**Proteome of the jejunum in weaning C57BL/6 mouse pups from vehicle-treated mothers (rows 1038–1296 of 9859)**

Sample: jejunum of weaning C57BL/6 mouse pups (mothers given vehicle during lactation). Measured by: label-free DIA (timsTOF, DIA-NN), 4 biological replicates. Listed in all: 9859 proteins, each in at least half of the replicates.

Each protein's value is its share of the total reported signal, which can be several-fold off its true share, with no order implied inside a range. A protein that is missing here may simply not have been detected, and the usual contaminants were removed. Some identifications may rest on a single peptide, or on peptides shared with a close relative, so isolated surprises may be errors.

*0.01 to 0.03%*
Aadac – Arylacetamide deacetylase [Q99PG0]
Abcd3 – ATP-binding cassette sub-family D member 3 [P55096]
Abce1 – ATP-binding cassette sub-family E member 1 [P61222]
Ace2 – Angiotensin-converting enzyme 2 [Q8R0I0]
Acin1 – Apoptotic chromatin condensation inducer in the nucleus [Q9JIX8]
Actl6a – Actin-like protein 6A [Q9Z2N8]
Adh5 – Alcohol dehydrogenase class-3 [P28474]
Ahsa1 – Activator of 90 kDa heat shock protein ATPase homolog 1 [Q8BK64]
Aldh3a2 – Aldehyde dehydrogenase family 3 member A2 [P47740]
Alyref – THO complex subunit 4 [O08583]
Aoc1 – Diamine oxidase [copper-containing] [Q8JZQ5]
Ap1b1 – AP-1 complex subunit beta-1 [O35643]
Ap1m2 – AP-1 complex subunit mu-2 [Q9WVP1]
Apoa2 – Apolipoprotein A-II [P09813]
Arglu1 – Arginine and glutamate-rich protein 1 [Q3UL36]
Arhgap1 – Rho GTPase-activating protein 1 [Q5FWK3]
Arl6ip5 – PRA1 family protein 3 [Q8R5J9]
As3mt – Arsenite methyltransferase [Q91WU5]
Asah1 – Acid ceramidase [Q9WV54]
Asns – Asparagine synthetase [glutamine-hydrolyzing] [Q61024]
Atad3a – ATPase family AAA domain-containing protein 3A [Q925I1]
Atp2b1 – Plasma membrane calcium-transporting ATPase 1 [G5E829]
Atp5f1d – ATP synthase F(1) complex subunit delta, mitochondrial [Q9D3D9]
Atp6v1b2 – V-type proton ATPase subunit B, brain isoform [P62814]
B4galnt2 – Beta-1,4 N-acetylgalactosaminyltransferase 2 [Q09199]
Bax – Apoptosis regulator BAX [Q07813]
Bgn – Biglycan [P28653]
Blmh – Bleomycin hydrolase [Q8R016]
Blvra – Biliverdin reductase A [Q9CY64]
Blvrb – Flavin reductase (NADPH) [Q923D2]
Bub3 – Mitotic checkpoint protein BUB3 [Q9WVA3]
Bzw1 – eIF5-mimic protein 2 [Q9CQC6]
Capn1 – Calpain-1 catalytic subunit [O35350]
Capza2 – F-actin-capping protein subunit alpha-2 [P47754]
Casp8 – Caspase-8 [O89110]
Cbx1 – Chromobox protein homolog 1 [P83917]
Cbx3 – Chromobox protein homolog 3 [P23198]
Ccz1 – Vacuolar fusion protein CCZ1 homolog [Q8C1Y8]
Cd2ap – CD2-associated protein [Q9JLQ0]
Celf1 – CUGBP Elav-like family member 1 [P28659]
Cenpv – Centromere protein V [Q9CXS4]
Ces1f – Carboxylesterase 1F [Q91WU0]
Ces2a – Pyrethroid hydrolase Ces2a [Q8QZR3]
Chchd3 – MICOS complex subunit Mic19 [Q9CRB9]
Chmp3 – Charged multivesicular body protein 3 [Q9CQ10]
Chp1 – Calcineurin B homologous protein 1 [P61022]
Ckap4 – Cytoskeleton-associated protein 4 [Q8BMK4]
Clint1 – Clathrin interactor 1 [Q99KN9]
Cltb – Clathrin light chain B [Q6IRU5]
Cmas – N-acylneuraminate cytidylyltransferase [Q99KK2]
Cnpy2 – Protein canopy homolog 2 [Q9QXT0]
Cops2 – COP9 signalosome complex subunit 2 [P61202]
Cpt1a – Carnitine O-palmitoyltransferase 1, liver isoform [P97742]
Csk – Tyrosine-protein kinase CSK [P41241]
Csnk2a1 – Casein kinase II subunit alpha [Q60737]
Csnk2b – Casein kinase II subunit beta [P67871]
Cttn – Src substrate cortactin [Q60598]
Cuta – Protein CutA [Q9CQ89]
Cyp2c65 – unspecific monooxygenase [Q148B1]
Dad1 – Dolichyl-diphosphooligosaccharide--protein glycosyltransferase subunit DAD1 [P61804]
Dazap1 – DAZ-associated protein 1 [Q9JII5]
Dctn1 – Dynactin subunit 1 [O08788]
Dcun1d4 – DCN1-like protein 4 [Q8CCA0]
Ddb1 – DNA damage-binding protein 1 [Q3U1J4]
Dera – Deoxyribose-phosphate aldolase [Q91YP3]
Dhfr – Dihydrofolate reductase [P00375]
Dhrs11 – Dehydrogenase/reductase SDR family member 11 [Q3U0B3]
Dpt – Dermatopontin [Q9QZZ6]
Dsc2 – Desmocollin-2 [P55292]
Ech1 – Delta(3,5)-Delta(2,4)-dienoyl-CoA isomerase, mitochondrial [O35459]
Eci2 – Enoyl-CoA delta isomerase 2 [Q9WUR2]
Eif3i – Eukaryotic translation initiation factor 3 subunit I [Q9QZD9]
Eif3j1/Eif3j2 – Eukaryotic translation initiation factor 3 subunit J-A [Q3UGC7]
Eif3l – Eukaryotic translation initiation factor 3 subunit L [Q8QZY1]
Eif4g2 – Eukaryotic translation initiation factor 4 gamma 2 [Q62448]
Eif5b – Eukaryotic translation initiation factor 5B [Q05D44]
Elob – Elongin-B [P62869]
Etfdh – Electron transfer flavoprotein-ubiquinone oxidoreductase, mitochondrial [Q921G7]
Ethe1 – Persulfide dioxygenase ETHE1, mitochondrial [Q9DCM0]
Faah – Fatty-acid amide hydrolase 1 [O08914]
Fabp4 – Fatty acid-binding protein, adipocyte [P04117]
Fcgrt – IgG receptor FcRn large subunit p51 [Q61559]
Fermt2 – Fermitin family homolog 2 [Q8CIB5]
Fga – Fibrinogen alpha chain [E9PV24]
Fhl1 – Four and a half LIM domains protein 1 [P97447]
Fkbp10 – Peptidyl-prolyl cis-trans isomerase FKBP10 [Q61576]
Flnc – Filamin-C [Q8VHX6]
Fmo5 – Flavin-containing monooxygenase 5 [P97872]
Fn1 – Fibronectin [P11276]
G3bp2 – Ras GTPase-activating protein-binding protein 2 [P97379]
Gdi1 – Rab GDP dissociation inhibitor alpha [P50396]
Get3 – ATPase GET3 [O54984]
Gfm1 – Elongation factor G, mitochondrial [Q8K0D5]
Glod4 – Glyoxalase domain-containing protein 4 [Q9CPV4]
Glrx3 – Glutaredoxin-3 [Q9CQM9]
Golm1 – Golgi membrane protein 1 [Q91XA2]
Gorasp2 – Golgi reassembly-stacking protein 2 [Q99JX3]
Gpx4 – Phospholipid hydroperoxide glutathione peroxidase GPX4 [O70325]
Gstt3 – Glutathione S-transferase theta-3 [Q99L20]
Hm13 – Signal peptide peptidase [Q9D8V0]
Hmgcl – Hydroxymethylglutaryl-CoA lyase, mitochondrial [P38060]
Hnrnpll – Heterogeneous nuclear ribonucleoprotein L-like [Q921F4]
Hnrnpr – Heterogeneous nuclear ribonucleoprotein Q [Q8VHM5]
Ifi27l2b – Interferon alpha-inducible protein 27-like protein 2B [Q8VC49]
Isoc1 – Isochorismatase domain-containing protein 1 [Q91V64]
Itga1 – Integrin alpha-1 [Q3V3R4]
Itga5 – Integrin alpha-5 [P11688]
Itga6 – Integrin alpha-6 [Q61739]
Kctd12 – BTB/POZ domain-containing protein KCTD12 [Q6WVG3]
Lama4 – Laminin subunit alpha-4 [P97927]
Lamp1 – Lysosome-associated membrane glycoprotein 1 [P11438]
Lman1 – Protein ERGIC-53 [Q9D0F3]
Lmnb2 – Lamin-B2 [P21619]
Lonp1 – Lon protease homolog, mitochondrial [Q8CGK3]
Lrp5 – Low-density lipoprotein receptor-related protein 5 [Q91VN0]
Lrrc47 – Leucine-rich repeat-containing protein 47 [Q505F5]
Lsm7 – U6 snRNA-associated Sm-like protein LSm7 [Q9CQQ8]
Macroh2a2 – Core histone macro-H2A.2 [Q8CCK0]
Magoh/Magohb – Protein mago nashi homolog [P61327]
Matr3 – Matrin-3 [Q8K310]
Mcam – Cell surface glycoprotein MUC18 [Q8R2Y2]
Mcm5 – DNA replication licensing factor MCM5 [P49718]
Mcm6 – DNA replication licensing factor MCM6 [P97311]
Mcu – Calcium uniporter protein, mitochondrial [Q3UMR5]
Mecr – Enoyl-[acyl-carrier-protein] reductase, mitochondrial [Q9DCS3]
Metap2 – Methionine aminopeptidase 2 [O08663]
Misp – Mitotic interactor and substrate of PLK1 [Q9D279]
Mme – Neprilysin [Q61391]
Mogs – Mannosyl-oligosaccharide glucosidase [Q80UM7]
Mrps27 – Small ribosomal subunit protein mS27 [Q8BK72]
Mrps34 – Small ribosomal subunit protein mS34 [Q9JIK9]
Mta2 – Metastasis-associated protein MTA2 [Q9R190]
Mtm1 – Myotubularin [Q9Z2C5]
Myg1 – MYG1 exonuclease [Q9JK81]
Myo7b – Unconventional myosin-VIIb [Q99MZ6]
Naa10 – N-alpha-acetyltransferase 10 [Q9QY36]
Naa15 – N-alpha-acetyltransferase 15, NatA auxiliary subunit [Q80UM3]
Ndufa7 – NADH dehydrogenase [ubiquinone] 1 alpha subcomplex subunit 7 [Q9Z1P6]
Ndufb3 – NADH dehydrogenase [ubiquinone] 1 beta subcomplex subunit 3 [Q9CQZ6]
Ndufb4 – NADH dehydrogenase [ubiquinone] 1 beta subcomplex subunit 4 [Q9CQC7]
Ndufb8 – NADH dehydrogenase [ubiquinone] 1 beta subcomplex subunit 8, mitochondrial [Q9D6J5]
Ndufc2 – NADH dehydrogenase [ubiquinone] 1 subunit C2 [Q9CQ54]
Ndufs4 – NADH dehydrogenase [ubiquinone] iron-sulfur protein 4, mitochondrial [Q9CXZ1]
Ndufs5 – NADH dehydrogenase [ubiquinone] iron-sulfur protein 5 [Q99LY9]
Ndufs6 – NADH dehydrogenase [ubiquinone] iron-sulfur protein 6, mitochondrial [P52503]
Ndufs7 – NADH dehydrogenase [ubiquinone] iron-sulfur protein 7, mitochondrial [Q9DC70]
Nedd4 – E3 ubiquitin-protein ligase NEDD4 [P46935]
Nedd8 – Ubiquitin-like protein NEDD8 [P29595]
Nipsnap1 – Protein NipSnap homolog 1 [O55125]
Nnt – NAD(P) transhydrogenase, mitochondrial [Q61941]
Nsdhl – Sterol-4-alpha-carboxylate 3-dehydrogenase, decarboxylating [Q9R1J0]
Nsf – Vesicle-fusing ATPase [P46460]
Nsfl1c – NSFL1 cofactor p47 [Q9CZ44]
Nudt21 – Cleavage and polyadenylation specificity factor subunit 5 [Q9CQF3]
Oasl1 – 2'-5'-oligoadenylate synthase-like protein 1 [Q8VI94]
Otub1 – Ubiquitin thioesterase OTUB1 [Q7TQI3]
Palld – Palladin [Q9ET54]
Pcyt1a – Choline-phosphate cytidylyltransferase A [P49586]
Pdcd10 – Programmed cell death protein 10 [Q8VE70]
Pdcd4 – Programmed cell death protein 4 [Q61823]
Pdcd6ip – Programmed cell death 6-interacting protein [Q9WU78]
Pdlim3 – PDZ and LIM domain protein 3 [O70209]
Pfdn1 – Prefoldin subunit 1 [Q9CWM4]
Pfkl – ATP-dependent 6-phosphofructokinase, liver type [P12382]
Pitpna – Phosphatidylinositol transfer protein alpha isoform [P53810]
Pitpnb – Phosphatidylinositol transfer protein beta isoform [P53811]
Plgrkt – Plasminogen receptor (KT) [Q9D3P8]
Ppil1 – Peptidyl-prolyl cis-trans isomerase-like 1 [Q9D0W5]
Ppp1r12a – Protein phosphatase 1 regulatory subunit 12A [Q9DBR7]
Ppp1r7 – Protein phosphatase 1 regulatory subunit 7 [Q3UM45]
Prdx4 – Peroxiredoxin-4 [O08807]
Prelp – Prolargin [Q9JK53]
Prl3b1 – Prolactin-3B1 [P09586]
Prpf8 – Pre-mRNA-processing-splicing factor 8 [Q99PV0]
Prph – Peripherin [P15331]
Prps2 – Ribose-phosphate pyrophosphokinase 2 [Q9CS42]
Prxl2a – Peroxiredoxin-like 2A [Q9CYH2]
Psmb3 – Proteasome subunit beta type-3 [Q9R1P1]
Psmc5 – 26S proteasome regulatory subunit 8 [P62196]
Psmd1 – 26S proteasome non-ATPase regulatory subunit 1 [Q3TXS7]
Psmd5 – 26S proteasome non-ATPase regulatory subunit 5 [Q8BJY1]
Psme3 – Proteasome activator complex subunit 3 [P61290]
Ptbp3 – Polypyrimidine tract-binding protein 3 [Q8BHD7]
Ptpa – Serine/threonine-protein phosphatase 2A activator [P58389]
Rab10 – Ras-related protein Rab-10 [P61027]
Ralb – Ras-related protein Ral-B [Q9JIW9]
Rangap1 – Ran GTPase-activating protein 1 [P46061]
Raver1 – Ribonucleoprotein PTB-binding 1 [Q9CW46]
Rdh11 – Retinol dehydrogenase 11 [Q9QYF1]
Rnf213 – E3 ubiquitin-protein ligase RNF213 [E9Q555]
Rpia – Ribose-5-phosphate isomerase [P47968]
Rras – Ras-related protein R-Ras [P10833]
Ruvbl2 – RuvB-like 2 [Q9WTM5]
S100a10 – Protein S100-A10 [P08207]
S100a11 – Protein S100-A11 [P50543]
Sacs – Sacsin [Q9JLC8]
Sec13 – Protein SEC13 homolog [Q9D1M0]
Sec61a1 – Protein transport protein Sec61 subunit alpha isoform 1 [P61620]
Sec61b – Protein transport protein Sec61 subunit beta [Q9CQS8]
Septin11 – Septin-11 [Q8C1B7]
Septin5 – Septin-5 [Q9Z2Q6]
Septin9 – Septin-9 [Q80UG5]
Serpina3k – Serine protease inhibitor A3K [P07759]
Sf3a1 – Splicing factor 3A subunit 1 [Q8K4Z5]
Sf3a3 – Splicing factor 3A subunit 3 [Q9D554]
Sf3b1 – Splicing factor 3B subunit 1 [Q99NB9]
Sfxn1 – Sideroflexin-1 [Q99JR1]
Sh3bgrl – Adapter Sh3bgrl [Q9JJU8]
Slc10a4 – Sodium/bile acid cotransporter 4 [Q3UEZ8]
Slc2a2 – Solute carrier family 2, facilitated glucose transporter member 2 [P14246]
Slirp – SRA stem-loop-interacting RNA-binding protein, mitochondrial [Q9D8T7]
Smap1 – Stromal membrane-associated protein 1 [Q91VZ6]
Smtn – Smoothelin [Q921U8]
Snrnp200 – U5 small nuclear ribonucleoprotein 200 kDa helicase [Q6P4T2]
Snx5 – Sorting nexin-5 [Q9D8U8]
Sord – Sorbitol dehydrogenase [Q64442]
Spr – Sepiapterin reductase [Q64105]
Srrt – Serrate RNA effector molecule homolog [Q99MR6]
Ssbp1 – Single-stranded DNA-binding protein, mitochondrial [Q9CYR0]
Ssrp1 – FACT complex subunit SSRP1 [Q08943]
St3gal4 – CMP-N-acetylneuraminate-beta-galactosamide-alpha-2,3-sialyltransferase 4 [Q91Y74]
Strap – Serine-threonine kinase receptor-associated protein [Q9Z1Z2]
Stt3b – Dolichyl-diphosphooligosaccharide--protein glycosyltransferase subunit STT3B [Q3TDQ1]
Supt16h – FACT complex subunit SPT16 [Q920B9]
Surf4 – Surfeit locus protein 4 [Q64310]
Tapbp – Tapasin [Q9R233]
Tbcb – Tubulin-folding cofactor B [Q9D1E6]
Tff3 – Trefoil factor 3 [Q62395]
Tfrc – Transferrin receptor protein 1 [Q62351]
Tgfbi – Transforming growth factor-beta-induced protein ig-h3 [P82198]
Tjp2 – Tight junction protein 2 [Q9Z0U1]
Tmed7 – Transmembrane emp24 domain-containing protein 7 [D3YZZ5]
Tmem43 – Transmembrane protein 43 [Q9DBS1]
Tmsb4x – Thymosin beta-4 [P20065]
Tomm70 – Mitochondrial import receptor subunit TOM70 [Q9CZW5]
Top2a – DNA topoisomerase 2-alpha [Q01320]
Tpp2 – Tripeptidyl-peptidase 2 [Q64514]
Tra2b – Transformer-2 protein homolog beta [P62996]
Ttr – Transthyretin [P07309]
Tuba1a – Tubulin alpha-1A chain [P68369]
Tubb2a – Tubulin beta-2A chain [Q7TMM9]
Txndc12 – Thioredoxin domain-containing protein 12 [Q9CQU0]
U2af1 – Splicing factor U2AF 35 kDa subunit [Q9D883]
Uba2 – SUMO-activating enzyme subunit 2 [Q9Z1F9]
Ube2k – Ubiquitin-conjugating enzyme E2 K [P61087]
Ube2m – NEDD8-conjugating enzyme Ubc12 [P61082]
Ubl5 – Ubiquitin-like protein 5 [Q9EPV8]
Uchl3 – Ubiquitin carboxyl-terminal hydrolase isozyme L3 [Q9JKB1]
Uggt1 – UDP-glucose:glycoprotein glucosyltransferase 1 [Q6P5E4]
Ugp2 – UTP--glucose-1-phosphate uridylyltransferase [Q91ZJ5]
Uqcrq – Cytochrome b-c1 complex subunit 8 [Q9CQ69]
Ush1c – Harmonin [Q9ES64]
Uso1 – General vesicular transport factor p115 [Q9Z1Z0]
Usp14 – Ubiquitin carboxyl-terminal hydrolase 14 [Q9JMA1]
Vbp1 – Prefoldin subunit 3 [P61759]
Vps4b – Vacuolar protein sorting-associated protein 4B [P46467]
Wdr26 – WD repeat-containing protein 26 [Q8C6G8]
Yipf5 – Protein YIPF5 [Q9EQQ2]
Znf207 – BUB3-interacting and GLEBS motif-containing protein ZNF207 [Q9JMD0]